## IGKV3D-11 Immunoglobulin kappa variable 3D-11, Homo sapiens [A0A0A0MRZ8]

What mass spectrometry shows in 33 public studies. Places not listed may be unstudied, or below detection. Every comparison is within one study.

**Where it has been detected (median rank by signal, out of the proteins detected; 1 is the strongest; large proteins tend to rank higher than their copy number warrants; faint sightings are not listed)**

- tumor interstitial fluid: rank 150 of 2200 (1 study)
- ovary: rank 250 of 2300 (1 study)
- ocular surface: rank 220 of 1600 (1 study)
- placenta: rank 340 of 2500 (1 study)
- dermis: rank 330 of 1800 (2 studies, 130 to 540)
- thyroid: rank 380 of 2200 (1 study)
- oral squamous cell carcinoma: rank 580 of 4600 (1 study)
- appendix: rank 450 of 2000 (1 study)
- uterine fluid: rank 520 of 2400 (1 study)
- skeletal muscle fibers: rank 440 of 1700 (4 studies, 310 to 530)
- semen: rank 500 of 1800 (1 study)
- fibroblastic foci: rank 700 of 2700 (1 study)
- motor cortex: rank 840 of 3000 (1 study)
- epithelium overlying fibroblastic foci: rank 770 of 2500 (1 study)
- tonsil: rank 780 of 2200 (1 study)
- anus: rank 870 of 2600 (1 study)
- ovarian carcinoma: rank 1300 of 4400 (1 study)
- sural nerve: rank 600 of 920 (1 study)
- breast: rank 1600 of 5900 (1 study)
- alveoli: rank 810 of 1400 (1 study)
- honeycomb cyst airway: rank 1400 of 3500 (1 study)
- lymph node perfusate: rank 960 of 1500 (1 study)
- medulloblastoma: rank 2400 of 7200 (1 study)
- small airway: rank 1700 of 2600 (1 study)
- kidney: rank 1700 of 2500 (1 study)
- adrenal gland: rank 2100 of 3600 (1 study)
- tumor: rank 3000 of 6200 (1 study)
- hippocampus: rank 2600 of 4100 (1 study)
- right atrium: rank 3600 of 5200 (1 study)

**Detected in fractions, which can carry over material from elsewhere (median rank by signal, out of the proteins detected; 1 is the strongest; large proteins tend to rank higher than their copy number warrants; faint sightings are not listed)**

- blood plasma, perchloric acid-soluble fraction: rank 74 of 660 (1 study)
- saliva, extracellular vesicles: rank 120 of 1100 (1 study)
- blood plasma, depleted of abundant proteins: rank 150 of 930 (4 studies, 25 to 210)
- wastewater, soluble fraction (Homo sapiens with Sus scrofa with Gallus gallus with Bos taurus with Rattus norvegicus with Mus musculus): rank 180 of 620 (1 study)
- angular gyrus, sarkosyl-insoluble fraction: rank 1100 of 7500 (1 study)

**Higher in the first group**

- 12 months of age vs 3 months of age, in serum from infants in a mother-infant cohort: 1.7× (n=22)
- lesional psoriasis skin vs healthy control skin, in laser-microdissected inner epidermis (excluding stratum corneum) of human skin biopsies: 3.1× (n=8)

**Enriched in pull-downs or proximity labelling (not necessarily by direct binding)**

- streptolysin O pull-down vs GFP alone, undiluted plasma, in Strep-Tactin pull-downs from pooled human blood plasma: 7.6× (n=3, technical repeats)
- C5a peptidase pull-down vs GFP alone, undiluted plasma, in Strep-Tactin pull-downs from pooled human blood plasma: 15× (n=3, technical repeats)
- streptolysin O pull-down vs GFP alone, plasma diluted to 50%, in Strep-Tactin pull-downs from pooled human blood plasma: 7.2× (n=3, technical repeats)
- C5a peptidase pull-down vs GFP alone, plasma diluted to 50%, in Strep-Tactin pull-downs from pooled human blood plasma: 13× (n=3, technical repeats)